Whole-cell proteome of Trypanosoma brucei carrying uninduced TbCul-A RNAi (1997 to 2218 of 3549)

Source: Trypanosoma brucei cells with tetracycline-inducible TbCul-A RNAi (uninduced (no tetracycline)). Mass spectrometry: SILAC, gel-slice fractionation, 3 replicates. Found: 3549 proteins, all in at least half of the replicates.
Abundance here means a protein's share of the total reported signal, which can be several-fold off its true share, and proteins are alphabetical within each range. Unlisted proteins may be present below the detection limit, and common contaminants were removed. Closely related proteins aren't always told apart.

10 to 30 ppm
• FEN1 Flap endonuclease 1
• TAX-1 Protein TAX-1
• Tb05.5K5.120 adenylate cyclase
• Tb09.v4.0016 expression site-associated gene (ESAG) protein, putative
• Tb11.v5.0326 retrotransposon hot spot (RHS) protein, putative
• Tb11.v5.0553 ubiquitin hydrolase, putative
• Tb11.v5.1020 retrotransposon hot spot (RHS) protein, putative
• TB927.1.1960 chaperone protein DNAj, putative
• TB927.1.2970 Uncharacterized protein
• TB927.1.3170 CHORD domain-containing protein
• Tb927.1.3450 Uncharacterized protein
• TB927.1.4760 CNH domain-containing protein
• Tb927.1.4910 expression site-associated gene (ESAG) protein, putative,expression site-associated gene 1 (ESAG1) protein, putative
• TB927.1.5000 Uncharacterized protein
• TB927.1.640 BRCA2 OB1 domain-containing protein
• TB927.1.670 Uncharacterized protein
• TB927.1.990 Enkurin domain-containing protein
• Tb927.10.10340 structural maintenance of chromosome 2, putative (SMC2)
• Tb927.10.10420 monothiol glutaredoxin, putative
• Tb927.10.10630 hypothetical protein, conserved
• Tb927.10.10830
• Tb927.10.11030 hypothetical protein, conserved
• Tb927.10.1130 dynein arm light chain, axonemal, putative
• Tb927.10.12100 RNA-binding protein, putative (RBP7B)
• Tb927.10.12850 ttaggg binding factor
• Tb927.10.1310 hypothetical protein, conserved
• Tb927.10.13180 hypothetical protein, conserved
• Tb927.10.13510 zinc metallopeptidase, putative
• Tb927.10.13550 hypothetical protein, conserved,hypothetical protein
• Tb927.10.14170 Aquaporin 2
• Tb927.10.14220 hypothetical protein, conserved
• Tb927.10.14560 hypothetical protein, conserved
• Tb927.10.14730 chaperone protein DNAj, putative
• Tb927.10.14870 hypothetical protein, conserved
• Tb927.10.14910 sarcoplasmic reticulum glycoprotein, putative,sarcalumenin precursor, putative
• Tb927.10.15280 hypothetical protein, conserved
• Tb927.10.15740 hypothetical protein, conserved
• Tb927.10.2320 hypothetical protein, conserved
• Tb927.10.2940 hypothetical protein, conserved
• Tb927.10.3010 hypothetical protein, conserved
• Tb927.10.3160 hypothetical protein, conserved
• Tb927.10.3700 predicted CBS domain protein
• Tb927.10.3900 protein kinase, putative
• Tb927.10.4080 hypothetical protein, conserved
• Tb927.10.4270 coatomer zeta subunit, putative,cytosolic coat protein, putative (zeta-CoP)
• Tb927.10.5000 hypothetical protein, conserved
• Tb927.10.6160 hypothetical protein, conserved
• Tb927.10.6550 hypothetical protein, conserved
• Tb927.10.6630 ATP-dependent DEAD/H RNA helicase HEL64, putative (HEL64)
• Tb927.10.7190 D-tyrosyl-tRNA deacylase, putative
• Tb927.10.7450 exosome complex exonuclease RRP41A,Rrp41p homologue (RRP41A)
• Tb927.10.7580 hypothetical protein, conserved
• Tb927.10.8110 hypothetical protein, conserved
• Tb927.10.8240 hypothetical protein, conserved
• Tb927.10.8600 hypothetical protein, conserved
• Tb927.10.8650 hypothetical protein, conserved
• Tb927.10.8710 centrin, putative
• Tb927.10.8730 hypothetical protein, conserved
• Tb927.10.8890 kinetoplast DNA-associated protein, putative
• Tb927.10.8910 nucleoporin, putative (Nup181)
• Tb927.11.10300 hypothetical protein, conserved
• Tb927.11.11860 leucine-rich repeat protein (LRRP), putative
• Tb927.11.1210 hypothetical protein, conserved
• Tb927.11.12240 ubiquitin carboxyl-terminal hydrolase, putative,cysteine peptidase, Clan CA, family C19, putative
• Tb927.11.1230 hypothetical protein, conserved
• Tb927.11.12360 ankyrin repeat protein, putative
• Tb927.11.12500 hypothetical protein, conserved
• Tb927.11.13460 hypothetical protein, conserved
• Tb927.11.13580 ubiquinone biosynthesis protein-like protein
• Tb927.11.13640 J-binding protein (JBP1)
• Tb927.11.13730 ornithine decarboxylase (ODC)
• Tb927.11.1390 class I transcription factor A, subunit 1 (CITFA-1)
• Tb927.11.14160 hypothetical protein, conserved
• Tb927.11.14170 hypothetical protein, conserved
• Tb927.11.14310 small nuclear ribonucleoprotein Sm-G (Sm-G)
• Tb927.11.14440 hypothetical protein, conserved
• Tb927.11.15000 survival of motor neuron (SMN)-like protein (TbSMN)
• Tb927.11.1660 vesicular transport protein (CDC48 homologue), putative
• Tb927.11.2420 hypothetical protein, conserved
• Tb927.11.2620 hypothetical protein, conserved
• Tb927.11.290 phosphatase and tensin homologue, putative
• Tb927.11.3070 hypothetical protein, conserved
• Tb927.11.3550 XPA-interacting protein, putative
• Tb927.11.4190 hypothetical protein, conserved
• Tb927.11.4290 40S ribosomal protein S12 (RPS12)
• Tb927.11.440 hypothetical protein, conserved
• Tb927.11.4420 hypothetical protein, conserved
• Tb927.11.4550 hypothetical protein, conserved
• Tb927.11.5220 chaperone protein DNAj, putative
• Tb927.11.6070 hypothetical protein, conserved
• Tb927.11.6320 MRB1-associated protein
• Tb927.11.6470 hypothetical protein, conserved
• Tb927.11.6780 chromatin binding protein, putative,regulator of chromatin condensation, putative (RCC1)
• Tb927.11.7140 cell cycle sequence binding phosphoprotein (RBP45), putative
• Tb927.11.7213 hypothetical protein, conserved
• Tb927.11.7430 hypothetical protein, conserved
• Tb927.11.7940 calmodulin, putative
• Tb927.11.8140 ER lumen retaining receptor protein, putative
• Tb927.11.8310 class I transcription factor A, subunit 4 (CITFA-4)
• Tb927.11.840.1 unspecified product
• Tb927.11.850 protein kinase, putative
• Tb927.11.8790 target SNARE, putative
• Tb927.11.8880 hypothetical protein, conserved
• Tb927.11.8890 DNA-dependent RNA polymerases, putative (RPC19)
• Tb927.11.9170 DNA topoisomerase III, putative
• Tb927.11.9180 ADP-ribosylation factor GTPase activating protein, putative (Cnt-b5)
• Tb927.11.9790 calmodulin, putative
• Tb927.2.1890 E2-like ubiquitin-conjugation enzyme (ATG3)
• Tb927.2.2950 hypothetical protein, conserved
• Tb927.2.3610 hypothetical protein, conserved
• Tb927.2.3930 DNA replication licensing factor MCM3, putative
• Tb927.2.4445 hypothetical protein, conserved
• Tb927.2.5200 hypothetical protein, conserved
• Tb927.3.1080 hypothetical protein, conserved
• Tb927.3.1270 hypothetical protein, conserved
• Tb927.3.1280 hypothetical protein, conserved
• Tb927.3.1300 hypothetical protein, conserved
• Tb927.3.2170 translation elongation factor EF-2, putative
• Tb927.3.2190 RNA triphosphatase (TbCET1)
• Tb927.3.2340 peroxin-2,glycosome import protein (gim1) (PEX2)
• Tb927.3.2680 hypothetical protein, conserved
• Tb927.3.2880 hypothetical protein, conserved
• Tb927.3.3110 hypothetical protein, conserved
• Tb927.3.3480 U2 small nuclear ribonucleoprotein B, putative (RBP36 U2SNRNPB)
• Tb927.3.3540 Nucleoporin (TbNup53b)
• Tb927.3.3670 RNA-binding protein, putative (TRRM3)
• Tb927.3.3820 hypothetical protein, conserved
• Tb927.3.5070 hypothetical protein, conserved
• Tb927.3.5430 hypothetical protein, conserved
• Tb927.4.1640 UDP-galactose transporter, putative
• Tb927.4.2230 dolichyl-P-Man:GDP-Man1GlcNAc2-PP-dolichyl alpha-1,3-mannosyltransferase, putative
• Tb927.4.2320 hypothetical protein, conserved
• Tb927.4.2430 hypothetical protein, conserved
• Tb927.4.2540 ubiquitin, putative
• Tb927.4.2850 hypothetical protein, conserved
• Tb927.4.3450 hypothetical protein, conserved
• Tb927.4.3510 DNA-directed RNA polymerase subunit, putative
• Tb927.4.3560 protein phoshatase 1, putative
• Tb927.4.3640 protein phosphatase 1, putative
• Tb927.4.3680 protein phosphatase 2C, putative
• Tb927.4.3950 cytoskeleton-associated protein CAP5.5, putative,cysteine peptidase, Clan CA, family C2, putative (CAP5.5)
• Tb927.4.4340 hypothetical protein, conserved
• Tb927.4.4370 hypothetical protein, conserved
• Tb927.4.640 hypothetical protein, conserved
• Tb927.5.1120 hypothetical protein, conserved
• Tb927.5.1130 hypothetical protein, conserved
• Tb927.5.1320 hypothetical protein, conserved
• Tb927.5.1390 64 kDa invariant surface glycoprotein (ISG64)
• Tb927.5.1990 hypothetical protein, conserved
• Tb927.5.3190 hypothetical protein, conserved
• Tb927.5.3270 hypothetical protein, conserved
• Tb927.5.3650 hypothetical protein, conserved
• Tb927.5.3730 hypothetical protein, conserved
• Tb927.6.1980 hypothetical protein, conserved
• Tb927.6.2880 kinesin, putative
• Tb927.6.3820 hypothetical protein, conserved
• Tb927.6.3900 hypothetical protein, conserved
• Tb927.6.3920 hypothetical protein, conserved
• Tb927.6.4250 hypothetical protein, conserved
• Tb927.6.4330 hypothetical protein, conserved
• Tb927.6.4610 hypothetical protein, conserved
• Tb927.7.1460 hypothetical protein, conserved
• Tb927.7.2160 hypothetical protein, conserved
• Tb927.7.2170 hypothetical protein, conserved
• Tb927.7.270 ribosome biogenesis protein, putative
• Tb927.7.3210 protein kinase, putative
• Tb927.7.3360 farnesyl pyrophosphate synthase (FPPS)
• Tb927.7.3520 mitochondrial pyruvate carrier protein 2, putative
• Tb927.7.3860 hypothetical protein, conserved
• Tb927.7.4030 hypothetical protein, conserved
• Tb927.7.4340 hypothetical protein, conserved
• Tb927.7.5300 hypothetical protein, conserved
• Tb927.7.5820 Monooxygenase, putative
• Tb927.7.5910 ATG8/AUT7/APG8/PAZ2, putative,ubiquitin-like protein (ATG8B)
• Tb927.7.6070 receptor-type adenylate cyclase GRESAG 4, putative
• Tb927.7.640 hypothetical protein, conserved
• Tb927.7.6950 hypothetical protein, conserved
• Tb927.7.7030 hypothetical protein, conserved
• Tb927.7.7300 ATP-dependent DEAD/H RNA helicase, putative
• Tb927.7.7440 hypothetical protein, conserved
• Tb927.8.1120 hypothetical protein, conserved
• Tb927.8.1410 hypothetical protein, conserved
• Tb927.8.1940 endosomal integral membrane protein, putative
• Tb927.8.2910 mannosyl-oligosaccharide 1,2-alpha-mannosidase IB, putative
• Tb927.8.3310 Elongator-like Protein 3b
• Tb927.8.3410 hypothetical protein, conserved
• Tb927.8.3590 hypothetical protein, conserved
• Tb927.8.3970 oxidoreductase, putative
• Tb927.8.4380 hypothetical protein, conserved
• Tb927.8.4480 hypothetical protein, conserved
• Tb927.8.5050 hypothetical protein, conserved
• Tb927.8.5300 hypothetical protein, conserved
• Tb927.8.5900 hypothetical protein, conserved
• Tb927.8.6870 hypothetical protein, conserved
• Tb927.8.6910 cyclophilin, putative
• Tb927.8.7260 kinetoplast-associated protein, putative
• Tb927.9.10450 hypothetical protein, conserved
• Tb927.9.10490 hypothetical protein, conserved
• Tb927.9.11110 PRP8 protein homologue,U5 snRNA-associated splicing factor
• Tb927.9.11260 nucleoside diphosphate kinase, putative
• Tb927.9.11770 hypothetical protein, conserved
• Tb927.9.12150 transport protein particle (TRAPP) subunit, putative
• Tb927.9.12830 hypothetical protein, conserved
• Tb927.9.12880 protein kinase, putative
• Tb927.9.12900 RNA polymerase-associated protein LEO1, putative
• Tb927.9.13490 aminopeptidase P, putative,metallo-peptidase, Clan MG, Family M24
• Tb927.9.1380 hypothetical protein, conserved
• Tb927.9.14070 short-chain dehydrogenase, putative
• Tb927.9.1680 Mov34/MPN/PAD-1 metallopeptidase, putative,metallo-peptidase, Clan MP, Family M67
• Tb927.9.1710 hypothetical protein, conserved
• Tb927.9.2390 hypothetical protein, conserved
• Tb927.9.2980 hypothetical protein, conserved
• Tb927.9.5590 DNA topoisomerase ii (TOP2)
• Tb927.9.5650 E2-like ubiquitin-conjugation enzyme, putative (UFC1)
• Tb927.9.6060 2Fe-2S iron-sulfur cluster binding domain containing protein, putative
• Tb927.9.6370 hypothetical protein, conserved
• Tb927.9.6450 hypothetical protein, conserved
• Tb927.9.6880 cAMP-specific phosphodiesterase, putative
• Tb927.9.8200 hypothetical protein, conserved
• Tb927.9.8520 hypothetical protein, conserved
• Tb927.9.8810 hypothetical protein, conserved
• Tb927.9.9260 hypothetical protein, conserved